Protein abundance in Sulfolobus acidocaldarius cells across a heat shock time series (rows 1–443 of 886)

Sulfolobus acidocaldarius is a thermoacidophilic crenarchaeon that grows optimally at about 75 °C in acidic hot springs. Cultures of strain MW001 were grown to mid-exponential phase at 75 °C, shifted to 86 °C, and sampled before and at several times during the heat shock. Whole-cell protein extracts were labelled with isobaric tags, and this page ranks proteins by spectral counts pooled over all samples and time points.

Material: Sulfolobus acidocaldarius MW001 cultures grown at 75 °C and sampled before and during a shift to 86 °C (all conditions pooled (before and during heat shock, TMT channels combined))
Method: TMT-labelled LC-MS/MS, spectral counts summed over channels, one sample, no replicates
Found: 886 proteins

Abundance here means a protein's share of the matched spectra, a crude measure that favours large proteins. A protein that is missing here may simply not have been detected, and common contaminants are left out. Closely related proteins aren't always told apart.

thsB (Thermosome subunit beta): 1.7%; thsA (Thermosome subunit alpha): 1.2%; tuf (Elongation factor 1-alpha): 0.99%; fusA (Elongation factor 2): 0.67%; gdhA (Glutamate dehydrogenase): 0.66%; acnA (Aconitate hydratase): 0.63%; Saci_0773 (SAV protein-like): 0.63%; rpo2 (DNA-directed RNA polymerase subunit Rpo2): 0.58%; Saci_0306 (Acetyl-coenzyme A synthetase): 0.57%; Saci_0064 (DNA-binding protein 7d): 0.56%; Saci_0315 (Electron transfer flavoprotein): 0.53%; icd (Isocitrate dehydrogenase): 0.52%; atpA (A-type ATP synthase subunit A): 0.51%; ape2 (Aminopeptidase): 0.49%.
Saci_2198 (Sulfurtransferase): 0.49%; Saci_0331 (Pyridine nucleotide-disulphide oxidoreductase): 0.48%; sav (Protein SAV): 0.47%; purT (Formate-dependent phosphoribosylglycinamide formyltransferase): 0.45%; rpl4 (Large ribosomal subunit protein uL4): 0.45%; atpB (A-type ATP synthase subunit B): 0.45%; albA (DNA/RNA-binding protein Alba): 0.44%; mdh (Malate dehydrogenase): 0.44%; korA (2-oxoacid-ferredoxin oxidoreductase, alfa domain): 0.44%; Saci_2301 (Tricorn protease homolog): 0.42%; huyA (Hydantoin utilization protein): 0.41%; sucC (Succinyl-CoA synthetase beta chain): 0.41%; mas (Malate synthase): 0.41%; rpo1N (DNA-directed RNA polymerase subunit Rpo1N): 0.4%.
cutA (Glyceraldehyde dehydrogenase large chain): 0.4%; rpl3 (Large ribosomal subunit protein uL3): 0.4%; Saci_0763 (Thiamine pyrophosphate-requiring enzyme): 0.39%; Saci_2272 (Rubrerythrin): 0.38%; Saci_1700 (Aldehyde dehydrogenase): 0.38%; rpl10e (Large ribosomal subunit protein uL16): 0.37%; thi4 (Thiamine thiazole synthase): 0.37%; fbp (Fructose-1,6-bisphosphate aldolase/phosphatase): 0.35%; rps4e (Small ribosomal subunit protein eS4): 0.35%; Saci_0316 (FixC): 0.35%; Saci_1749 (Conserved protein): 0.35%; Saci_0166 (Aldehyde dehydrogenase): 0.34%; aspS (Aspartate--tRNA(Asp/Asn) ligase): 0.34%; Saci_1857 (Aldehyde dehydrogenase): 0.34%.
Saci_1211 (Conserved protein): 0.33%; argG (Argininosuccinate synthase): 0.33%; Saci_1718 (Conserved protein): 0.33%; Saci_0806 (Phosphoglucomutase/phosphomannomutase): 0.33%; metE (Methionine synthase): 0.32%; carB (Carbamoyl phosphate synthase large chain): 0.32%; ahcY (Adenosylhomocysteinase): 0.32%; sdhA (Succinate dehydrogenase subunit A): 0.31%; mat (S-adenosylmethionine synthase): 0.31%; Saci_1507 (Aminotransferase): 0.31%; glyA (Serine hydroxymethyltransferase): 0.3%; Saci_1078 (3-hydroxybutyryl-CoA dehydrogenase): 0.3%; aspC (Aspartate aminotransferase): 0.29%; Saci_2154 (NAD-dependent malic enzyme): 0.28%.
rpl10 (Large ribosomal subunit protein uL10): 0.28%; Saci_0922 (Small heat shock protein): 0.28%; Saci_1417 (Phosphoenolpyruvate synthase): 0.28%; rps4 (Small ribosomal subunit protein uS4): 0.28%; tip49 (TBP-interacting proten): 0.28%; Saci_1009 (Carbon monoxide dehydrogenase): 0.28%; dnaG (DNA primase DnaG): 0.27%; Saci_1347 (NOP56/58-like protein): 0.27%; Saci_1123 (Acyl-CoA dehydrogenase): 0.27%; Saci_1874 (Type I-D CRISPR-associated protein Cas7/Csc2): 0.27%; Saci_1875 (Uncharacterized protein): 0.27%; Saci_1109 (3-hydroxybutyryl-CoA dehydrogenase): 0.27%; rps19e (30S ribosomal protein S19e): 0.27%; alaS (Alanine--tRNA ligase): 0.27%.
ilvC (Ketol-acid reductoisomerase (NADP(+))): 0.27%; Saci_2306 (Pyruvate flavodoxin/ferredoxin oxidoreductase): 0.26%; psmA (Proteasome subunit alpha): 0.26%; Saci_1122 (Acyl-CoA synthetase): 0.26%; glyRS (Glycyl-tRNA synthetase class II): 0.26%; thrS-cat (Threonine--tRNA ligase catalytic subunit): 0.26%; rps2 (Small ribosomal subunit protein uS2): 0.26%; gap (Glyceraldehyde-3-phosphate dehydrogenase): 0.26%; rpl2 (Large ribosomal subunit protein uL2): 0.26%; rps6e (Small ribosomal subunit protein eS6): 0.26%; rpl24 (Large ribosomal subunit protein uL24): 0.26%; rpl11 (Large ribosomal subunit protein uL11): 0.26%; Saci_0885 (Conserved Prokaryal protein): 0.26%; rfcS (Replication factor C small subunit): 0.25%.
Saci_0245 (MmgE family protein): 0.25%; glnA (Glutamine synthetase): 0.25%; rpl6 (Large ribosomal subunit protein uL6): 0.24%; rpl19e (Large ribosomal subunit protein eL19): 0.24%; infB (Probable translation initiation factor IF-2): 0.24%; rps3 (Small ribosomal subunit protein uS3): 0.24%; rps15 (Small ribosomal subunit protein uS15): 0.24%; Saci_1738 (Aldehyde dehydrogenase): 0.24%; rpl13 (Large ribosomal subunit protein uL13): 0.24%; ileS (Isoleucine--tRNA ligase): 0.24%; pfdB (Prefoldin subunit beta): 0.23%; Saci_2036 (Hydantoinase): 0.23%; Saci_0231 (Conserved protein): 0.23%; Saci_1679 (Conserved Prokaryal protein): 0.23%.
Saci_1114 (Thiolase): 0.23%; Saci_0916 (Carbon monoxide dehydrogenase medium chain): 0.23%; rps7 (Small ribosomal subunit protein uS7): 0.23%; Saci_1388 (ABC transporter): 0.23%; Saci_0292 (Dehydrogenase): 0.23%; Saci_0212 (CBS domain protein): 0.23%; ilvD (Dihydroxy-acid dehydratase): 0.22%; Saci_2042 (Conserved protein): 0.22%; Saci_0333 (Conserved protein): 0.22%; Saci_2300 (Flavin oxidoreductase/NADH oxidase): 0.22%; rps8e (Small ribosomal subunit protein eS8): 0.22%; Saci_0827 (Methionine synthase): 0.21%; asd (Aspartate-semialdehyde dehydrogenase): 0.21%; Saci_2218 (Conserved 3-hydroxybutyryl-CoA): 0.21%.
Saci_1017 (Conserved Prokaryal protein): 0.21%; purC (Phosphoribosylaminoimidazole-succinocarboxamide synthase): 0.21%; etfA (Electron transfer flavoprotein): 0.21%; Saci_0641 (Peptidyl-prolyl cis-trans isomerase): 0.21%; Saci_0385 (3-hydroxyisobutyrate dehydrogenase): 0.21%; rpl18 (Large ribosomal subunit protein uL18): 0.21%; Saci_1034 (ABC transporter): 0.21%; Saci_1640 (Universal stress protein): 0.21%; leuS2 (Leucine--tRNA ligase 2): 0.21%; rps3ae (Small ribosomal subunit protein eS1): 0.21%; psmB1 (Proteasome subunit beta 1): 0.21%; Saci_1033 (Acyl-CoA dehydrogenase): 0.2%; rps5 (Small ribosomal subunit protein uS5): 0.2%; Saci_2278 (Intracellular proteinase): 0.2%.
gdh (Glucose 1-dehydrogenase): 0.2%; eno (Enolase): 0.2%; Saci_1339 (Conserved Archaeal protein): 0.2%; rpl7ae (Large ribosomal subunit protein eL8): 0.2%; gatE (Glutamyl-tRNA(Gln) amidotransferase subunit E): 0.2%; Saci_1514 (Conserved Archaeal protein): 0.2%; adh (Alcohol dehydrogenase): 0.2%; Saci_0975 (Single strand DNA binding protein): 0.2%; Saci_1757 (Peptidase): 0.2%; Saci_2037 (DUF917 domain-containing protein): 0.2%; slaA (S-layer protein A): 0.2%; herA (DNA double-strand break repair helicase HerA): 0.2%; Saci_0472 (Helicase HerA central domain-containing protein): 0.2%; Saci_2233 (Acetyl-CoA C-acetyltransferase): 0.2%.
Saci_1219 (Transcriptional regulator Lrs14-like protein): 0.2%; rpl15 (Large ribosomal subunit protein uL15): 0.2%; Saci_0029 (Ferredoxin--NADP reductase 1): 0.19%; etfB (Electron transfer flavoprotein): 0.19%; Saci_2205 (NAD-dependent alcohol dehydrogenase): 0.19%; leuS1 (Leucine--tRNA ligase 1): 0.19%; Saci_1368 (D-isomer specific 2-hydroxyacid dehydrogenase): 0.19%; Saci_2268 (Conserved Archaeal protein): 0.19%; rpl18e (Large ribosomal subunit protein eL18): 0.19%; ndk (Nucleoside diphosphate kinase): 0.19%; Saci_1035 (ABC transporter): 0.19%; leuB (3-isopropylmalate dehydrogenase): 0.19%; argH (Argininosuccinate lyase): 0.19%; Saci_1125 (Peroxiredoxin): 0.19%.
paaF (Enoyl-CoA hydratase/isomerase): 0.19%; Saci_0841 (30S ribosomal protein S25E): 0.18%; apgM (2,3-bisphosphoglycerate-independent phosphoglycerate mutase): 0.18%; Saci_1502 (CBS domain protein): 0.18%; rpl14e (Large ribosomal subunit protein eL14): 0.18%; cutA-2 (Carbon monoxide dehydrogenase large chain): 0.17%; Saci_2316 (Conserved protein): 0.17%; rtcB (tRNA-splicing ligase RtcB): 0.17%; Saci_1801 (Conserved Archaeal protein): 0.17%; lysS (Lysine--tRNA ligase): 0.17%; rpl30 (Large ribosomal subunit protein uL30): 0.17%; radA (DNA repair and recombination protein RadA): 0.17%; sdhB (Succinate dehydrogenase subunit B): 0.17%; rps19 (Small ribosomal subunit protein uS19): 0.17%.
gcsT (Aminomethyltransferase): 0.17%; Saci_1199 (Glucose-1-phosphate adenylyltransferase): 0.17%; Saci_1470 (Quinolinate phosphoribosyl transferase): 0.17%; Saci_1765 (ABC transporter): 0.17%; tyrS (Tyrosine--tRNA ligase): 0.17%; rrp42 (Exosome complex component Rrp42): 0.17%; pckG (Phosphoenolpyruvate carboxykinase [GTP]): 0.16%; rpl15e (Large ribosomal subunit protein eL15): 0.16%; fumC (Fumarate hydratase class II): 0.16%; rpl31e (Large ribosomal subunit protein eL31): 0.16%; flpA (Fibrillarin-like rRNA/tRNA 2'-O-methyltransferase): 0.16%; Saci_1767 (Fumarylacetoacetate (FAA) hydrolase): 0.16%; rps12 (Small ribosomal subunit protein uS12): 0.16%; Saci_0710 (Conserved Prokaryal protein): 0.16%.
cysS (Cysteine--tRNA ligase): 0.16%; adkA (Adenylate kinase): 0.16%; aroA (2-dehydro-3-deoxyphosphooctonate aldolase): 0.16%; Saci_0998 (Purine phosphoribosyltransferase): 0.16%; pdxS (Pyridoxal 5'-phosphate synthase subunit PdxS): 0.16%; rps11 (Small ribosomal subunit protein uS11): 0.16%; rpo7 (DNA-directed RNA polymerase subunit Rpo7): 0.16%; Saci_0227 (Glyceraldehyde-3-phosphate dehydrogenase): 0.16%; Saci_0612 (Conserved Archaeal protein): 0.16%; rps8 (Small ribosomal subunit protein uS8): 0.16%; nrd (Vitamin B12-dependent ribonucleotide reductase): 0.16%; oplA (5-oxoprolinase): 0.16%; Saci_0840 (Conserved protein): 0.15%; Saci_1266 (Succinyl-CoA ligase, alfa chain): 0.15%.
rpl32e (Large ribosomal subunit protein eL32): 0.15%; gatA (Glutamyl-tRNA(Gln) amidotransferase subunit A): 0.15%; aceA (Isocitrate lyase): 0.15%; atpE (A-type ATP synthase subunit E): 0.15%; creN7 (Chromatin protein Cren7): 0.15%; agl3 (UDP-sulfoquinovose synthase): 0.15%; pgk (Phosphoglycerate kinase): 0.15%; cisY (Citrate synthase): 0.15%; rpo1C (DNA-directed RNA polymerase subunit Rpo1C): 0.15%; proS (Proline--tRNA ligase): 0.15%; hpaA (4-hydroxyphenylacetate 3-monooxygenase, oxygenase component): 0.15%; Saci_2344 (NADH-ubiquinone oxidoreductase): 0.15%; purF-2 (Amidophosphoribosyltransferase): 0.15%; mipS (Myo-inositol-1-phosphate synthase): 0.15%.
rps9 (Small ribosomal subunit protein uS9): 0.15%; rrp41 (Exosome complex component Rrp41): 0.15%; pyrG (CTP synthase): 0.15%; rpl5 (Large ribosomal subunit protein uL5): 0.15%; rpl1 (Large ribosomal subunit protein uL1): 0.15%; Saci_0708 (Conserved Archaeal protein): 0.14%; Saci_1586 (Uncharacterized protein): 0.14%; lysY ([LysW]-L-2-aminoadipate/[LysW]-L-glutamate phosphate reductase): 0.14%; Saci_1116 (Acetyl esterase): 0.14%; bas1 (Conserved Archaeal 2-cys peroxiredoxin): 0.14%; purL (Phosphoribosylformylglycinamidine synthase subunit PurL): 0.14%; rpl22 (Large ribosomal subunit protein uL22): 0.14%; sod (Superoxide dismutase [Fe]): 0.14%; ilvB (Acetolactate synthase isozyme I large subunit): 0.14%.
Saci_1781 (Amidohydrolase): 0.14%; Saci_0375 (Peptidase): 0.13%; crt (3-hydroxybutyryl-CoA dehydratase): 0.13%; metG (Methionine--tRNA ligase): 0.13%; cdvB2 (Cell division protein B2): 0.13%; Saci_1538 (Conserved Crenarchaeal protein): 0.13%; Saci_0791 (Conserved Archaeal protein): 0.13%; lysM (Lrp-like transcriptional regulator): 0.13%; Saci_1075 (Conserved Archaeal protein): 0.13%; Saci_1024 (Protease): 0.13%; Saci_0414 (GMP synthase): 0.13%; rpo3 (DNA-directed RNA polymerase subunit Rpo3): 0.13%; Saci_2032 (Glycerol-3-phosphate dehydrogenase): 0.13%; serS (Serine--tRNA ligase): 0.13%.
Saci_1390 (Universally conserved protein): 0.13%; purD (Phosphoribosylglycinamide synthetase): 0.13%; Saci_0986 (Digeranylgeranylglycerophospholipid reductase): 0.13%; Saci_0362 (DNA-binding protein 7e): 0.13%; ppa (Inorganic pyrophosphatase): 0.13%; Saci_0910 (Glutamyl-tRNA(Gln) amidotransferase subunit A): 0.13%; rpl12 (Large ribosomal subunit protein P1): 0.13%; rfcL (Replication factor C large subunit): 0.13%; Saci_0845 (Conserved protein): 0.13%; rpl21e (Large ribosomal subunit protein eL21): 0.13%; Saci_1137 (Thiamine pyrophosphate enzyme): 0.13%; nusA (Probable transcription termination protein NusA): 0.13%; Saci_2244 (Conserved amidohydrolase): 0.13%; Saci_1512 (UPF0173 metal-dependent hydrolase Saci_1512): 0.13%.
Saci_0863 (Agmatinase): 0.13%; tfb (Transcription initiation factor IIB): 0.13%; rpl29 (Large ribosomal subunit protein uL29): 0.13%; Saci_1321 (DNA binding protein alba-1): 0.13%; trpB1 (Tryptophan synthase beta chain): 0.13%; ivd (Isovaleryl-CoA dehydrogenase): 0.13%; Saci_1201 (Glycosyl transferase): 0.13%; Saci_1210 (Conserved protein): 0.12%; Saci_0446 (Transcriptional regulator ArsR family): 0.12%; leuC (3-isopropylmalate dehydratase large subunit): 0.12%; eif5a (Translation initiation factor 5A): 0.12%; tpiA (Triosephosphate isomerase): 0.12%; rps10 (Small ribosomal subunit protein uS10): 0.12%; rps13 (Small ribosomal subunit protein uS13): 0.12%.
Saci_1803 (Conserved Prokaryal protein): 0.12%; gatD (Glutamyl-tRNA(Gln) amidotransferase subunit D): 0.12%; Saci_2348 (DUF2175 domain-containing protein): 0.12%; cdvB1 (Cell division protein B1): 0.12%; mpg1 (Putative mannose-1-phosphate guanyltransferase): 0.12%; Saci_1041 (Conserved protein): 0.12%; Saci_2225 (Medium-chain-fatty-acid-CoA ligase): 0.12%; pcnB (DNA polymerase sliding clamp): 0.12%; Saci_0015 (Endonuclease IV): 0.12%; Saci_0963 (Acetyl-CoA acetyltransferase): 0.12%; Saci_0046 (Conserved Archaeal protein): 0.12%; Saci_0713 (Threonine dehydratase): 0.12%; Saci_0944 (Conserved Archaeal protein): 0.12%; trxR (Thioredoxin reductase): 0.12%.
Saci_0977 (Conserved Archaeal protein): 0.12%; top6B (Type 2 DNA topoisomerase 6 subunit B): 0.12%; Saci_1836 (Amidohydrolase): 0.12%; sdhC (Succinate dehydrogenase subunit C): 0.12%; pcn1 (DNA polymerase sliding clamp 1): 0.12%; Saci_0539 (Putative methylthioribose-1-phosphate isomerase): 0.12%; Saci_1134 (Uncharacterized protein): 0.12%; Saci_1545 (V-type ATP synthase subunit I): 0.12%; Saci_1389 (Universally conserved protein): 0.12%; Saci_2153 (Acetyltransferase): 0.12%; taq (Metal-dependent carboxypeptidase): 0.12%; Saci_1216 (Conserved Archaeal protein): 0.12%; Saci_1678 (Conserved protein): 0.12%; Saci_0832 (Translation initiation factor 2 gamma subunit): 0.12%.
tbp (TATA-box-binding protein): 0.12%; Saci_0639 (Transcription termination factor FttA): 0.11%; pccB (Propionyl-CoA carboxylase beta chain): 0.11%; gatB (Aspartyl/glutamyl-tRNA(Asn/Gln) amidotransferase subunit B): 0.11%; Saci_2134 (Arginase): 0.11%; speE (Polyamine aminopropyltransferase): 0.11%; Saci_0244 (Methylisocitrate lyase): 0.11%; Saci_1887 (AAA_15 domain-containing protein): 0.11%; Saci_0225 (2-dehydro-3-deoxy-phosphogluconate/2-dehydro-3-deoxy-6-phosphogalactonate aldolase): 0.11%; purP (5-formaminoimidazole-4-carboxamide-1-(beta)-D-ribofuranosyl 5'-monophosphate synthetase): 0.11%; acs (Acetyl-coenzyme A synthetase): 0.11%; nnrD (Multifunctional fusion protein): 0.11%; Saci_2063 (Enoyl-CoA hydratase): 0.11%; Saci_2362 (Conserved Archaeal protein): 0.11%.
gltX (Glutamate--tRNA ligase): 0.11%; Saci_1867 (Conserved protein): 0.11%; hisS (Histidine--tRNA ligase): 0.11%; rpl14 (Large ribosomal subunit protein uL14): 0.11%; Saci_0799 (Sm-like protein): 0.1%; pepQ (Xaa-Pro dipeptidase): 0.1%; rpl23 (Large ribosomal subunit protein uL23): 0.1%; trpS (Tryptophan--tRNA ligase): 0.1%; Saci_1218 (Uncharacterized protein): 0.1%; Saci_1412 (Aspartokinase): 0.1%; Saci_0168 (CoA-binding protein): 0.1%; Saci_2276 (AIR synthase-related protein): 0.1%; korB (2-oxoglutarate synthase subunit B): 0.1%; Saci_2231 (Conserved Archaeal protein): 0.1%.
lrs14 (Lrs14): 0.1%; pox (Pyruvate oxidase): 0.1%; alaD (Delta-aminolevulinic acid dehydratase): 0.1%; npx (NADH peroxidase): 0.1%; sufS (Selenocysteine lyase): 0.1%; Saci_0101 (Conserved protein): 0.1%; cutB (Glyceraldehyde dehydrogenase medium chain): 0.1%; Saci_2349 (Conserved protein): 0.1%; purA (Adenylosuccinate synthetase): 0.1%; Saci_0158 (Short chain dehydrogenase): 0.1%; Saci_0151 (D-glucosamine-6-phosphate 4-epimerase): 0.1%; Saci_0138 (Conserved protein): 0.1%; thiC (Phosphomethylpyrimidine synthase): 0.1%; pdxT (Pyridoxal 5'-phosphate synthase subunit PdxT): 0.1%.
Saci_0330 (Conserved protein): 0.1%; Saci_1195 (Endoribonuclease L-PSP): 0.1%; paaK (Phenylacetate-coenzyme A ligase): 0.1%; rps24e (Small ribosomal subunit protein eS24): 0.099%; Saci_1764 (ABC transporter): 0.099%; Saci_1449 (Uncharacterized protein): 0.099%; Saci_0658 (Conserved Archaeal protein): 0.099%; argF (Ornithine carbamoyltransferase): 0.099%; Saci_1113 (Acyl-CoA dehydrogenase): 0.099%; Saci_1057 (Decarboxylase): 0.099%; Saci_2017 (Phosphohistidine phosphatase/mutase): 0.099%; Saci_0012 (Conserved Archaeal protein): 0.099%; Saci_0731 (Conserved Archaeal protein): 0.099%; Saci_1018 (Conserved Archaeal protein): 0.099%.
Saci_0919 (Conserved Archaeal protein): 0.099%; citE (Citryl-CoA lyase beta subunit-like protein): 0.099%; rpl44e (50S ribosomal protein L44e): 0.099%; acd (Acyl-CoA dehydrogenase): 0.099%; ppcA (Phosphoenolpyruvate carboxylase): 0.099%; Saci_0005 (Conserved protein): 0.099%; pheT (Phenylalanine--tRNA ligase beta subunit): 0.099%; pyrB (Aspartate carbamoyltransferase catalytic subunit): 0.099%; rps17 (Small ribosomal subunit protein uS17): 0.099%; Saci_0882 (Conserved Archaeal protein): 0.099%; prs (Ribose-phosphate pyrophosphokinase): 0.099%; valS (Valine--tRNA ligase): 0.099%; Saci_1070 (Conserved Prokaryal protein): 0.093%; Saci_1121 (Acetyl-CoA thiolase): 0.093%.
Saci_2083 (Isochorismatase family protein): 0.093%; Saci_0861 (Conserved Crenarchaeal protein): 0.093%; cdvA (Cell division protein A): 0.093%; Saci_1665 (Conserved Hsp20/alpha crystallin family protein): 0.093%; Saci_2288 (Nonspecific lipid-transfer protein): 0.093%; Saci_0976 (Conserved Archaeal protein): 0.093%; Saci_1155 (Conserved Archaeal protein): 0.093%; trpC (Indole-3-glycerol phosphate synthase): 0.093%; argS (Arginine--tRNA ligase): 0.093%; acaB1 (Acetyl-CoA acetyltransferases): 0.093%; fdhF (Formate dehydrogenase alpha chain): 0.093%; hdrA (Heterodisulfide reductase A): 0.093%; Saci_1209 (Conserved protein): 0.093%; top6A (Type 2 DNA topoisomerase 6 subunit A): 0.093%.
rad50 (DNA double-strand break repair Rad50 ATPase): 0.093%; Saci_2226 (Carbon monoxide dehydrogenase): 0.087%; rpl18a (Large ribosomal subunit protein eL20): 0.087%; Saci_0424 (Oxidoreductase): 0.087%; Saci_1413 (Threonine synthase): 0.087%; Saci_0365 (Conserved protein): 0.087%; rpiA (Ribose 5-phosphate isomerase): 0.087%; Saci_0249 (Conserved Archaeal aspartate aminotransferase): 0.087%; thiD (Phosphomethylpyrimidine kinase): 0.087%; Saci_0332 (Conserved Archaeal protein): 0.087%; dld (D-lactate dehydrogenase): 0.087%; Saci_0767 (Conserved Archaeal protein): 0.087%; Saci_1965 (Short chain dehydrogenase): 0.087%; Saci_1827 (Glycosyl transferase group 1): 0.087%.
Saci_1939 (Conserved protein): 0.087%; leuD (3-isopropylmalate dehydratase small subunit): 0.087%; Saci_2232 (Conserved Archaeal acetyl-CoA acetyltransferase): 0.087%; sgaA (Serine-glyoxylate aminotransferase): 0.087%; dapE (Succinyl-diaminopimelate desuccinylase): 0.087%; Saci_0971 (Cystathionine beta-lyases/cystathionine gamma-synthase): 0.087%; Saci_0624 (Conserved Archaeal protein): 0.087%; Saci_1471 (Conserved Archaeal protein): 0.087%; sdhD (Succinate dehydrogenase subunit D): 0.087%; Saci_0802 (Conserved protein): 0.087%; folE (GTP cyclohydrolase 1): 0.087%; Saci_0720 (Nicotinamide-nucleotide adenylyltransferase 2): 0.087%; dkgA (2,5-diketo-D-gluconic acid reductase A): 0.087%; Saci_1648 (Pyruvate kinase): 0.087%.
Saci_1215 (Conserved protein): 0.081%; Saci_0790 (Conserved Archaeal protein): 0.081%; csl4 (Exosome complex component Csl4): 0.081%; gds (Geranylgeranyl diphosphate synthase): 0.081%; Saci_1239 (TPR domain protein): 0.081%; Saci_1020 (Aldehyde oxidase): 0.081%; Saci_1087 (Dehydrogenase): 0.081%; rps17e (Small ribosomal subunit protein eS17): 0.081%; lysZ ([LysW]-aminoadipate/[LysW]-glutamate kinase): 0.081%; Saci_0714 (HIT family protein): 0.081%; Saci_2273 (Conserved cysteine-rich domain protein): 0.081%; Saci_2165 (Glycerophosphoryl diester phosphodiesterase): 0.081%; atpD (A-type ATP synthase subunit D): 0.081%; Saci_1249 (Gylcosyl transferase group 1 protein): 0.081%.
Saci_1103 (Hydroxylase): 0.081%; Saci_2287 (Pyridine nucleotide-disulphide oxidoreductase): 0.081%; rpl34e (Large ribosomal subunit protein eL34): 0.081%; Saci_1808 (Conserved protein): 0.081%; Saci_0444 (Iron-sulfur cluster carrier protein): 0.081%; Saci_1015 (X-prodipeptidase): 0.081%; Saci_1028 (Aminotransferase): 0.081%; Saci_1232 (Short chain dehydrogenase): 0.081%; rrp4 (Exosome complex component Rrp4): 0.076%; rps14 (Small ribosomal subunit protein uS14): 0.076%; Saci_0719 (Conserved Archaeal protein): 0.076%; Saci_1727 (Conserved Archaeal protein): 0.076%; Saci_1637 (Conserved Archaeal protein): 0.076%; Saci_1357 (Conserved Archaeal protein): 0.076%.
Saci_1760 (Conserved Archaeal membrane protein): 0.076%; Saci_0020 (UPF0284 protein Saci_0020): 0.076%; Saci_1658 (Conserved protein): 0.076%; als (Adenylosuccinate lyase): 0.076%; Saci_0803 (Conserved Crenarchaeal protein): 0.076%; pheS (Phenylalanine--tRNA ligase alpha subunit): 0.076%; Saci_2317 (Type II/IV secretion system protein): 0.076%; Saci_0131 (Conserved protein): 0.076%; Saci_1968 (Conserved acetyl-CoA acetyltransferase): 0.076%.

The thermosome beta and alpha subunits, the group II chaperonin of archaea, lead the list, followed by translation elongation factors 1-alpha and 2. Small chromatin proteins typical of Sulfolobales, the Sac7d-type DNA-binding protein 7d and Alba, rank high, alongside citric acid cycle enzymes (aconitase, isocitrate dehydrogenase, malate dehydrogenase, succinyl-CoA synthetase) and A-type ATP synthase subunits. Because samples from before and during heat shock are pooled, the ranking reflects a mixture of unstressed and stressed cells. Values are each protein's percentage share of all spectral counts, not amounts, and spectral counts give only a rough measure of relative abundance.